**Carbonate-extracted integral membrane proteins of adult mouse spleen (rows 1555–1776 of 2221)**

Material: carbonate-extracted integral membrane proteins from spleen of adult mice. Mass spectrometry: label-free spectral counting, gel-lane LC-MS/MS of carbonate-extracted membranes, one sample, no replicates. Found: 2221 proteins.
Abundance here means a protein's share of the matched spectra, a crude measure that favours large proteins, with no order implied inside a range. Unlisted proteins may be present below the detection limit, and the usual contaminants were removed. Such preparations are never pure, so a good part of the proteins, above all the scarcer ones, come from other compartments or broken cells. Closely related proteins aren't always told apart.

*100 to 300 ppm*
* Aars1 [Q8BGQ7]; known location: cytoplasm and nucleus
* Abca7 [Q91V24]; known location: cell membrane and Golgi
* Abcf1 [Q6P542]; known location: cytoplasm and nucleus
* Abcf2 [Q99LE6]
* Abhd17b [Q7M759]; known location: cell membrane and recycling endosome membrane
* Acp2 [P24638]; known location: lysosome
* Add3 [Q9QYB5]; known location: cytoplasm and cytoskeleton
* Adsl [P54822]
* Afg3l1 [Q920A7]; known location: mitochondrion
* Agpat1 [O35083]; known location: endoplasmic reticulum
* Akap13 [E9Q394]; known location: cytoplasm and cytosol
* Alg10b [Q3UGP8]; known location: endoplasmic reticulum
* Alg3 [Q8K2A8]; known location: endoplasmic reticulum
* Apbb1ip [Q8R5A3]; known location: cell membrane and cell projection
* Arcn1 [Q5XJY5]; known location: cytoplasm and Golgi
* Arhgap27 [A2AB59]; known location: cytoplasm and membrane
* Arhgef7 [Q9ES28]; known location: cell junction and focal adhesion
* Arl8a [Q8VEH3]; known location: late endosome membrane and lysosome
* Art2b [O35975]; known location: cell membrane
* Atl2 [Q6PA06]; known location: endoplasmic reticulum
* Atp6v1d [P57746]; known location: membrane and cytoplasmic vesicle
* Bax [Q07813]; known location: mitochondrion and cytoplasm
* Bcat2 [O35855]; known location: mitochondrion
* Bet1 [O35623]; known location: endoplasmic reticulum and Golgi
* Blvra [Q9CY64]; known location: cytoplasm and cytosol
* Bnip3l [Q9Z2F7]; known location: nucleus and endoplasmic reticulum
* Btla [Q7TSA3]; known location: cell membrane
* Bud31 [Q6PGH1]; known location: nucleus
* Capg [P24452]; known location: nucleus and cytoplasm
* Cat [P24270]; known location: peroxisome
* Cbl [P22682]; known location: cytoplasm and cell membrane
* Cckar [O08786]; known location: cell membrane
* Cd151 [O35566]; known location: cell membrane
* Cd300a [Q6SJQ0]; known location: cell membrane
* Cd6 [Q61003]; known location: cell membrane
* Cd63 [P41731]; known location: cell membrane and lysosome
* Cd79b [P15530]; known location: cell membrane
* Cd86 [P42082]; known location: cell membrane
* Ceacam1 [P31809]; known location: cell membrane and lateral cell membrane
* Cers5 [Q9D6K9]; known location: endoplasmic reticulum
* Chmp4b [Q9D8B3]; known location: cytoplasm and cytosol
* Cisd2 [Q9CQB5]; known location: endoplasmic reticulum and mitochondrion
* Clcn7 [O70496]; known location: lysosome
* Clec12a [Q504P2]; known location: cell membrane
* Cln3 [Q61124]; known location: lysosome and late endosome
* Clps [Q9CQC2]; known location: secreted
* Cntfr [O88507]; known location: cell membrane
* Col4a2 [P08122]; known location: secreted and extracellular space
* Cox20 [Q9D7J4]; known location: mitochondrion
* Csrp2 [P97314]; known location: nucleus
* Ctrb1 [Q9CR35]; known location: secreted and extracellular space
* Cxcr2 [P35343]; known location: cell membrane
* Cyria [Q8BHZ0]; known location: membrane
* Daglb [Q91WC9]; known location: cell membrane
* Dcakd [Q8BHC4]
* Decr1 [Q9CQ62]; known location: mitochondrion
* Degs1 [O09005]; known location: mitochondrion and endoplasmic reticulum
* Dennd4b [Q3U1Y4]; known location: Golgi
* Diaph1 [O08808]; known location: cell membrane and cell projection
* Dnajb12 [Q9QYI4]; known location: endoplasmic reticulum and nucleus
* Dnajc9 [Q91WN1]; known location: nucleus and cytoplasm
* Eif2s2 [Q99L45]; known location: cytoplasm and cytosol
* Eif3c [Q8R1B4]; known location: cytoplasm
* Elapor1 [A2AFS3]; known location: cell membrane and late endosome membrane
* Emc7 [Q9EP72]; known location: endoplasmic reticulum
* Eno3 [P21550]; known location: cytoplasm
* Evi2b [Q8VD58]; known location: membrane
* Fam210a [Q8BGY7]; known location: membrane and mitochondrion
* Fau [P62862]; known location: nucleus and cytoplasm
* Fbxl20 [Q9CZV8]; known location: cytoplasm
* Fmo1 [P50285]; known location: endoplasmic reticulum
* Fmo2 [Q8K2I3]; known location: microsome membrane and endoplasmic reticulum
* Folh1 [O35409]; known location: cell membrane
* Gdpd1 [Q9CRY7]; known location: cytoplasm and membrane
* Gjb1 [P28230]; known location: cell membrane and cell junction
* Glyr1 [Q922P9]; known location: nucleus and chromosome
* Gm5431 [Q5NCB3]
* Gm58354 [A0AAQ4VMW9]
* Gng12 [Q9DAS9]; known location: cell membrane
* Gng2 [P63213]; known location: cell membrane
* Gpam [Q61586]; known location: mitochondrion
* Gpm6a [P35802]; known location: cell membrane and cell projection
* Gpr180 [Q8BPS4]; known location: membrane
* Gtf2b [P62915]; known location: nucleus and chromosome
* Gtpbp1 [O08582]; known location: cytoplasm
* Gypa [P14220]; known location: membrane
* Gypc [Q78HU7]; known location: cell membrane
* H2-DMa [P28078]; known location: late endosome membrane and lysosome
* H2-Oa [Q9QWV1]
* H2-Ob [A0A494BB12]
* H2bu2 [Q9D2U9]; known location: nucleus and chromosome
* Hcfc1 [Q61191]; known location: nucleus and cytoplasm
* Hmgb2 [P30681]; known location: nucleus and chromosome
* Hnrnpa2b1 [O88569]; known location: nucleus and nucleoplasm
* Hnrnpk [P61979]; known location: cytoplasm and nucleus
* Hsd17b8 [P50171]; known location: mitochondrion
* Idh3g [P70404]; known location: mitochondrion
* Ifi203 [O35368]; known location: nucleus
* Ifnar2 [O35664]; known location: cell membrane and secreted
* Ighg2c [F6TQW2]
* Ighv4-1 [A0A075B5R5]
* Ighv5-17 [A0A075B5R1]
* Iglc2 [P01844]
* Ikbip [Q9DBZ1]; known location: endoplasmic reticulum
* Irag1 [Q9WUX5]; known location: membrane and cytoplasm
* Jagn1 [Q5XKN4]; known location: endoplasmic reticulum
* Jak2 [Q62120]; known location: endomembrane system and cytoplasm
* Khdrbs1 [Q60749]; known location: nucleus and cytoplasm
* Kras [P32883]; known location: cell membrane and endomembrane system
* Lclat1 [Q3UN02]; known location: endoplasmic reticulum
* Lipa [Q9Z0M5]; known location: lysosome
* Lmbrd2 [Q8C561]; known location: cell membrane
* Lrrc40 [Q9CRC8]
* Lrrc57 [Q9D1G5]; known location: membrane
* Ly6c1 [P0CW02]; known location: cell membrane
* Ly75 [Q60767]; known location: membrane
* Mfsd2b [Q3T9M1]; known location: cell membrane
* Mospd2 [Q9CWP6]; known location: endoplasmic reticulum
* Mpv17 [P19258]; known location: mitochondrion
* Mtmr12 [Q80TA6]; known location: cytoplasm and sarcoplasmic reticulum
* Mylk [Q6PDN3]; known location: cytoplasm and cell projection
* Myo18a [Q9JMH9]; known location: Golgi and cytoplasm
* Myo1b [P46735]
* Myo9b [Q9QY06]; known location: cytoplasm and cell cortex
* Naga [Q9QWR8]; known location: lysosome
* Nars1 [Q8BP47]; known location: cytoplasm
* Ndufv3 [Q8BK30]; known location: mitochondrion
* Nectin2 [P32507]; known location: cell membrane
* Nedd4 [P46935]; known location: cytoplasm and nucleus
* Niban1 [Q3UW53]; known location: cytoplasm and membrane
* Nid2 [O88322]; known location: secreted and extracellular space
* Nipsnap1 [O55125]; known location: mitochondrion
* Nrm [Q8VC65]; known location: nucleus
* Numb [Q9QZS3]; known location: cell membrane and endosome membrane
* Ostc [Q78XF5]; known location: endoplasmic reticulum and membrane
* P06330 – Ig heavy chain V region AC38 205.12
* P2ry13 [Q9D8I2]; known location: cell membrane
* P2ry14 [Q9ESG6]; known location: cell membrane
* Pacc1 [Q9D771]; known location: cell membrane
* Pam16 [Q9CQV1]; known location: mitochondrion
* Phgdh [Q61753]
* Pigb [Q9JJQ0]; known location: endoplasmic reticulum
* Pigu [Q8K358]; known location: endoplasmic reticulum
* Plpp3 [Q99JY8]; known location: cell membrane and basolateral cell membrane
* Plxnc1 [Q9QZC2]; known location: membrane
* Pnliprp1 [Q5BKQ4]; known location: secreted
* Prdx5 [P99029]; known location: mitochondrion and cytoplasm
* Prep [Q9QUR6]; known location: cytoplasm
* Prnp [P04925]; known location: cell membrane and Golgi
* Prpf40a [Q9R1C7]; known location: nucleus
* Prss3b [Q9D7Y7]
* Psd4 [Q8BLR5]; known location: cell membrane and cell projection
* Psen1 [P49769]; known location: endoplasmic reticulum and Golgi
* Psma4 [Q9R1P0]; known location: cytoplasm and nucleus
* Psma6 [Q9QUM9]; known location: cytoplasm and nucleus
* Psmc2 [P46471]; known location: cytoplasm
* Ptk2b [Q9QVP9]; known location: cytoplasm and perinuclear region
* Ptprcap [Q64697]; known location: membrane
* Pum2 [Q80U58]; known location: cytoplasm and cytoplasmic granule
* Pygl [Q9ET01]; known location: cytoplasm and cytosol
* Pygm [Q9WUB3]
* Q61816 – T-cell surface glycoprotein CD8 alpha chain
* Q9CZE7 – Ferritin
* Rab12 [P35283]; known location: recycling endosome membrane and lysosome
* Rab13 [Q9DD03]; known location: cell membrane and cytoplasmic vesicle membrane
* Rbm17 [Q8JZX4]; known location: nucleus
* Rbm27 [Q5SFM8]; known location: cytoplasm and nucleus
* Rhoc [Q62159]; known location: cell membrane and cleavage furrow
* Rhof [Q8BYP3]; known location: cell membrane and cytoplasm
* Ripor2 [Q80U16]; known location: cytoplasm and cytoskeleton
* Rps12 [P63323]; known location: nucleus and nucleolus
* Rps29 [P62274]; known location: cytoplasm and cytosol
* Rps6ka3 [P18654]; known location: nucleus and cytoplasm
* Rspry1 [Q8BVR6]; known location: secreted
* Rtcb [Q99LF4]; known location: nucleus and cytoplasm
* S100a8 [P27005]; known location: secreted and cytoplasm
* Safb [D3YXK2]; known location: nucleus
* Sarnp [Q9D1J3]; known location: nucleus
* Sec61b [Q9CQS8]; known location: endoplasmic reticulum
* Selenoh [Q3UQA7]
* Sema4d [O09126]; known location: cell membrane
* Septin11 [Q8C1B7]; known location: cytoplasm and cytoskeleton
* Septin8 [Q8CHH9]; known location: cytoplasm and cytoskeleton
* Serpine2 [Q07235]; known location: secreted and extracellular space
* Sidt2 [Q8CIF6]; known location: lysosome and cell membrane
* Skap2 [Q3UND0]; known location: cytoplasm
* Slc12a5 [Q91V14]; known location: cell membrane and cell projection
* Slc25a15 [Q9WVD5]; known location: mitochondrion
* Slc25a19 [Q9DAM5]; known location: mitochondrion
* Slc37a2 [Q9WU81]; known location: endoplasmic reticulum
* Slc38a3 [Q9DCP2]; known location: cell membrane and basolateral cell membrane
* Slc43a3 [A2AVZ9]; known location: basolateral cell membrane
* Slc6a9 [P28571]; known location: cell membrane
* Slc9a7 [Q8BLV3]; known location: Golgi and recycling endosome membrane
* Slc9a9 [Q8BZ00]; known location: late endosome membrane and cell membrane
* Snrpd1 [P62315]; known location: cytoplasm and cytosol
* Snrpd3 [P62320]; known location: cytoplasm and cytosol
* Srrm1 [Q52KI8]; known location: nucleus
* Srsf3 [P84104]; known location: nucleus and cytoplasm
* St6gal1 [Q64685]; known location: Golgi and secreted
* Stab1 [Q8R4Y4]; known location: membrane
* Stx2 [Q00262]; known location: membrane
* Tapt1 [Q4VBD2]; known location: cytoplasm and cytoskeleton
* Timmdc1 [Q8BUY5]; known location: mitochondrion
* Tm6sf1 [P58749]; known location: lysosome
* Tmem143 [Q8VD26]; known location: membrane
* Tmem175 [Q9CXY1]; known location: endosome membrane and lysosome
* Tmem176a [Q9DCS1]; known location: membrane
* Tmem245 [B1AZA5]; known location: membrane
* Tmppe [D3Z286]
* Tnfaip8 [Q921Z5]; known location: cytoplasm
* Traf5 [P70191]; known location: cytoplasm and cytosol
* Trim34a [Q99PP6]; known location: cytoplasm and mitochondrion
* Tuba1a [P68369]; known location: cytoplasm and cytoskeleton
* Tyk2 [Q9R117]
* Vav2 [Q60992]
* Vipas39 [Q8BGQ1]; known location: cytoplasm and cytoplasmic vesicle
* Vps39 [Q8R5L3]; known location: cytoplasm and lysosome
* Vrk2 [Q8BN21]; known location: cytoplasm and endoplasmic reticulum
* Wdr44 [Q6NVE8]; known location: cytoplasm and cytosol
* Yipf3 [Q3UDR8]; known location: cell membrane and Golgi
* Zap70 [P43404]; known location: cytoplasm and cell membrane